== At2g33410 (RNA-binding (RRM/RBD/RNP motifs) family protein), Arabidopsis thaliana ==

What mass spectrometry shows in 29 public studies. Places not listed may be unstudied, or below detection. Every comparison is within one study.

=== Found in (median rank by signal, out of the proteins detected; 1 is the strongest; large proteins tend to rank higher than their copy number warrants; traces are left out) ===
* root  no. 820 of 7600 (3 studies, 800 to 1500)
* rosette  no. 840 of 4600 (2 studies)
* embryo  no. 540 of 1900 (1 study)
* shoot  no. 1000 of 6100 (2 studies, 980 to 1100)
* seedling  no. 1500 of 4300 (11 studies, middle half 1300 to 1900)
* leaf epidermis (Arabidopsis thaliana with Fusarium graminearum)  no. 1600 of 3600 (1 study)
* cultured cells  no. 1700 of 3500 (3 studies, 890 to 2000)
* whole plant  no. 2100 of 4600 (4 studies, 1200 to 2400)
* leaf epidermis  no. 1900 of 3700 (1 study)
* leaf  no. 1800 of 3100 (2 studies, 1400 to 2100)
* cell suspension culture  no. 2400 of 4800 (1 study)

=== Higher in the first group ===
* leaves of 28-day-old Arabidopsis thaliana plants | pNHP1 line vs wild type | 1.9x (n=3)
* leaves of 28-day-old Arabidopsis thaliana plants | pNHP2 line vs wild type | 1.7x (n=3)

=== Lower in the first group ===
* Arabidopsis thaliana Col-0 plants | nitrogen starvation vs control with nitrogen | 2.9x (n=4)
* Arabidopsis thaliana plants | nitrogen starvation vs control with nitrogen, in atg5 knockout | 2x (n=4)
* Arabidopsis thaliana plants | nitrogen starvation vs control with nitrogen, in atg7 knockout | 1.5x (n=4)
* Arabidopsis thaliana plants | nitrogen starvation vs control with nitrogen, in atg8 nine-gene mutant | 1.6x (n=4)

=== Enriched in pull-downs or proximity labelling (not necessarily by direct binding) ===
* anti-GFP pull-downs from Arabidopsis thaliana seedlings | GFP-FREE1 pull-down vs GFP alone | quantified only in GFP-FREE1 (n=3)
* anti-GFP pull-downs from Arabidopsis thaliana seedlings | GFP-AGO1 pull-down vs Col-0 (no GFP) control pull-down, both after 1 h at 37°C | 8.3x (n=4)